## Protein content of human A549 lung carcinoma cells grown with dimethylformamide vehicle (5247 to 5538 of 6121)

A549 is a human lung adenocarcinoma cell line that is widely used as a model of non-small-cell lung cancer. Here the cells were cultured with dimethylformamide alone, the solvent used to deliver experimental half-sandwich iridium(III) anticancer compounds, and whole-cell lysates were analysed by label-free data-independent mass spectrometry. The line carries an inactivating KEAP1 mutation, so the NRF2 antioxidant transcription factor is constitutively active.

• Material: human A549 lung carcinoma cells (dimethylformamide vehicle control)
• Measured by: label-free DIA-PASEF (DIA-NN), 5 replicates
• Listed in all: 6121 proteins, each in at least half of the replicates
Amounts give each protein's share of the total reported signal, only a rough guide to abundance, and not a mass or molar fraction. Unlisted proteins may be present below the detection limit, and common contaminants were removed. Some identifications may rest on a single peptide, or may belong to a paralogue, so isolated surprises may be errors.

Rank	Gene	Abundance (ppm)	Found in
5247	NHSL3	10	5/5
5248	RXRA	10	5/5
5249	ENSA	10	5/5
5250	TMEM223	10	4/5
5251	GPR89A	10	5/5
5252	MED18	10	5/5
5253	MAPK8	10	5/5
5254	CRTC2	10	5/5
5255	UBAP1	10	5/5
5256	VPS13B	10	5/5
5257	DAB2	10	5/5
5258	POGLUT2	10	5/5
5259	UQCC2	10	5/5
5260	MRGBP	10	4/5
5261	MTHFR	10	5/5
5262	VPS41	10	5/5
5263	MTMR10	10	5/5
5264	EEPD1	10	5/5
5265	CES3	10	5/5
5266	ANGEL2	10	5/5
5267	PMM1	10	5/5
5268	ATAD5	10	5/5
5269	MED25	10	5/5
5270	MTRR	10	5/5
5271	BAIAP2	10	5/5
5272	YIF1A	10	5/5
5273	HGSNAT	10	5/5
5274	GPN1	10	5/5
5275	LARP6	10	5/5
5276	EOLA1	10	5/5
5277	ISG20	10	5/5
5278	POLR2M	10	5/5
5279	CLN6	10	5/5
5280	FNDC3A	10	5/5
5281	SLC30A5	10	5/5
5282	KLF13	10	5/5
5283	RPF1	10	5/5
5284	TM7SF3	10	3/5
5285	ABRAXAS1	10	5/5
5286	CLEC16A	10	4/5
5287	C5orf24	10	5/5
5288	ABL2	10	5/5
5289	ZNF609	10	5/5
5290	SYNJ2BP-COX16	10	4/5
5291	TOPBP1	10	5/5
5292	TSEN2	10	5/5
5293	KIAA1217	10	4/5
5294	NME7	10	5/5
5295	PITPNM1	10	5/5
5296	HMGN5	10	5/5
5297	SDK2	10	5/5
5298	TBC1D8	10	5/5
5299	DCDC2	10	5/5
5300	CGREF1	10	5/5
5301	RXRB	10	5/5
5302	GPALPP1	10	5/5
5303	IQSEC1	10	5/5
5304	PKD2	9.9	5/5
5305	VPS8	9.9	5/5
5306	NUP58	9.9	5/5
5307	SERPINE1	9.9	5/5
5308	SELENOT	9.9	5/5
5309	CDR2L	9.9	3/5
5310	LTO1	9.9	5/5
5311	PHF2	9.9	5/5
5312	FBXO4	9.9	5/5
5313	FBXO3	9.9	5/5
5314	PTPN2	9.9	5/5
5315	TMEM30A	9.9	5/5
5316	RIOK3	9.9	5/5
5317	CCDC32	9.9	5/5
5318	ERF	9.9	5/5
5319	CNOT7	9.9	5/5
5320	CHAF1A	9.9	4/5
5321	SERINC3	9.8	4/5
5322	SETX	9.8	5/5
5323	NME6	9.8	5/5
5324	BUB1	9.8	5/5
5325	ABCD1	9.8	4/5
5326	PHACTR4	9.8	5/5
5327	PLXNA1	9.8	5/5
5328	DNAJC11	9.8	5/5
5329	TM4SF18	9.8	4/5
5330	RBFOX2	9.8	5/5
5331	TTF2	9.8	5/5
5332	VARS2	9.8	5/5
5333	MTMR9	9.8	5/5
5334	ARFGEF3	9.8	5/5
5335	LGR4	9.7	5/5
5336	CSNK1G1	9.7	3/5
5337	PIGA	9.7	3/5
5338	PRKCD	9.7	5/5
5339	CEP44	9.7	5/5
5340	SNX7	9.7	5/5
5341	FAM3A	9.7	5/5
5342	CARD6	9.7	5/5
5343	PATJ	9.7	4/5
5344	ASDURF	9.7	3/5
5345	SLC35A2	9.7	5/5
5346	SLC25A29	9.7	5/5
5347	ACTR6	9.6	5/5
5348	LSM14B	9.6	5/5
5349	FPGS	9.6	5/5
5350	PWWP2A	9.6	5/5
5351	CCPG1	9.6	5/5
5352	CYFIP2	9.6	4/5
5353	TMED3	9.6	5/5
5354	RNF214	9.6	5/5
5355	CNTNAP1	9.6	5/5
5356	PLEKHA5	9.6	5/5
5357	CAV2	9.6	5/5
5358	GOLGA1	9.6	5/5
5359	PEG10	9.6	5/5
5360	RBCK1	9.6	5/5
5361	ATP6V1F	9.6	4/5
5362	POLR3C	9.5	5/5
5363	BMPR1B	9.5	4/5
5364	NDRG4	9.5	5/5
5365	PAN2	9.5	4/5
5366	PSMG3	9.5	5/5
5367	RC3H1	9.5	5/5
5368	SLC26A2	9.5	5/5
5369	IBTK	9.5	5/5
5370	EHMT1	9.5	5/5
5371	MT-CO1	9.5	4/5
5372	FAM221A	9.4	3/5
5373	HLCS	9.4	5/5
5374	AP4E1	9.4	5/5
5375	ABHD15	9.3	5/5
5376	DNM3	9.3	5/5
5377	TSPAN13	9.3	5/5
5378	TBC1D22B	9.3	5/5
5379	ABHD6	9.3	5/5
5380	ATP7A	9.3	5/5
5381	NABP1	9.3	4/5
5382	TMA7	9.3	5/5
5383	ANKMY2	9.3	5/5
5384	GPN2	9.3	5/5
5385	SCAP	9.3	5/5
5386	C3orf38	9.3	5/5
5387	SMUG1	9.3	5/5
5388	MTMR3	9.2	5/5
5389	ZNF446	9.2	5/5
5390	MTHFSD	9.2	5/5
5391	SRRD	9.2	5/5
5392	BUB1B	9.2	5/5
5393	ZNF444	9.2	4/5
5394	UBE2F	9.2	5/5
5395	PIGN	9.2	5/5
5396	SAMD4B	9.2	5/5
5397	IFT74	9.2	4/5
5398	PAQR7	9.1	5/5
5399	TMLHE	9.1	5/5
5400	CEP112	9.1	5/5
5401	RAD17	9.1	5/5
5402	PTEN	9.1	5/5
5403	NCBP2AS2	9.1	5/5
5404	BRD9	9.1	5/5
5405	DUSP14	9.1	5/5
5406	WRN	9.1	5/5
5407	PGGHG	9.1	5/5
5408	PHYH	9.1	5/5
5409	PAXIP1	9.1	5/5
5410	CDC42EP3	9.1	3/5
5411	DOCK11	9.1	5/5
5412	APOOL	9.1	5/5
5413	TUT4	9.1	5/5
5414	PPP3CB	9	5/5
5415	HNF1A	9	5/5
5416	MED10	9	5/5
5417	IDS	9	5/5
5418	SCO1	9	5/5
5419	LGALSL	9	5/5
5420	CARS2	9	5/5
5421	DAPK3	9	5/5
5422	ADGRL2	9	5/5
5423	CCDC86	9	5/5
5424	HOMEZ	9	5/5
5425	KIN	8.9	5/5
5426	FBXW9	8.9	4/5
5427	RNF2	8.9	5/5
5428	SLC16A4	8.9	5/5
5429	RPUSD3	8.9	5/5
5430	PEX11A	8.9	5/5
5431	RGS3	8.9	5/5
5432	HNF4A	8.9	5/5
5433	CTSH	8.9	5/5
5434	C2orf76	8.9	5/5
5435	MAP3K4	8.9	5/5
5436	RPL36AL	8.9	5/5
5437	CBR4	8.9	4/5
5438	SEC14L1	8.9	5/5
5439	CNST	8.9	5/5
5440	FAM118B	8.9	4/5
5441	REXO4	8.9	5/5
5442	NKAP	8.9	5/5
5443	ILKAP	8.9	5/5
5444	UBQLN2	8.9	5/5
5445	RAPGEF2	8.9	5/5
5446	DMAC1	8.8	5/5
5447	CDYL	8.8	5/5
5448	SPP1	8.8	3/5
5449	MYORG	8.8	5/5
5450	ZFP36L1	8.8	4/5
5451	STXBP4	8.8	5/5
5452	PRKAR2B	8.8	5/5
5453	NDOR1	8.8	5/5
5454	TAMM41	8.8	5/5
5455	IRS1	8.8	5/5
5456	KIF1C	8.7	5/5
5457	CDA	8.7	5/5
5458	GALNT5	8.7	5/5
5459	ALG6	8.7	5/5
5460	CACNG6	8.7	5/5
5461	TMA16	8.7	5/5
5462	MLLT11	8.6	4/5
5463	TTC39B	8.6	5/5
5464	DMXL1	8.6	5/5
5465	AHR	8.6	5/5
5466	PNPLA8	8.6	5/5
5467	PLK1	8.6	5/5
5468	DHRS1	8.6	5/5
5469	PLPP1	8.6	5/5
5470	GARRE1	8.5	4/5
5471	SIRT2	8.5	5/5
5472	TXNRD2	8.5	5/5
5473	ATAD3B	8.5	5/5
5474	AMBRA1	8.5	5/5
5475	POLR1F	8.5	5/5
5476	GSE1	8.5	4/5
5477	WDR73	8.5	5/5
5478	C6orf89	8.5	5/5
5479	CRLF3	8.5	5/5
5480	PPDPF	8.5	5/5
5481	KLHL42	8.5	3/5
5482	CMTM6	8.4	5/5
5483	NR1H2	8.4	5/5
5484	STX8	8.4	5/5
5485	DNAJB14	8.4	3/5
5486	VPS72	8.4	3/5
5487	DNAJB2	8.4	4/5
5488	KAT6A	8.4	5/5
5489	ANPEP	8.4	5/5
5490	TARS3	8.4	5/5
5491	EEF2K	8.4	5/5
5492	GPC6	8.4	5/5
5493	TUT1	8.3	5/5
5494	DDX28	8.3	5/5
5495	MORC3	8.3	5/5
5496	CD276	8.3	5/5
5497	SEMA4G	8.3	4/5
5498	CEP55	8.3	5/5
5499	ZCCHC3	8.3	5/5
5500	RTTN	8.3	5/5
5501	ZCCHC17	8.3	5/5
5502	NCS1	8.3	5/5
5503	BICRA	8.3	4/5
5504	CHKB	8.3	5/5
5505	ITSN2	8.3	5/5
5506	SPAG5	8.3	5/5
5507	PTAR1	8.3	5/5
5508	CAAP1	8.3	4/5
5509	RCBTB1	8.3	5/5
5510	WDR45	8.2	5/5
5511	ARK2N	8.2	5/5
5512	MVK	8.2	5/5
5513	MRPL52	8.2	4/5
5514	FBXL20	8.2	5/5
5515	DNASE1L1	8.2	5/5
5516	STOML1	8.2	5/5
5517	PSMB10	8.2	5/5
5518	LRATD2	8.1	5/5
5519	CLYBL	8.1	3/5
5520	HMGN1	8.1	5/5
5521	GON4L	8.1	5/5
5522	LRPAP1	8.1	5/5
5523	TAF2	8.1	5/5
5524	XPA	8	5/5
5525	CKS1B	8	5/5
5526	COA1	8	3/5
5527	CYP4V2	8	5/5
5528	SLC25A38	8	5/5
5529	NUMBL	8	5/5
5530	HIRA	8	5/5
5531	BCL9L	8	3/5
5532	PYROXD1	8	4/5
5533	ADAM15	8	5/5
5534	TRAPPC1	8	5/5
5535	ITPKC	8	4/5
5536	MKLN1	8	5/5
5537	TSC2	7.9	5/5
5538	NANP	7.9	5/5